## Dmel\CG1143, Uncharacterized protein, isoform A in Drosophila melanogaster [Q9VZZ1]

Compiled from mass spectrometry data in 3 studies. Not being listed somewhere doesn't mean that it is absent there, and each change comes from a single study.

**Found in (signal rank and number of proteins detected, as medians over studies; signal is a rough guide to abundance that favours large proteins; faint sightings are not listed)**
larva	rank 2200 of 5100 (2 studies, 1200 to 3100)

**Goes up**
dissected guts of adult male Drosophila melanogaster | P. entomophila infection (16 h) vs uninfected | quantified only in male 16 h infected (n=5)

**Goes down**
whole third instar Drosophila melanogaster larvae | POLγ exonuclease-deficient mtDNA mutator vs tamas wild-type control | 2× (n=4)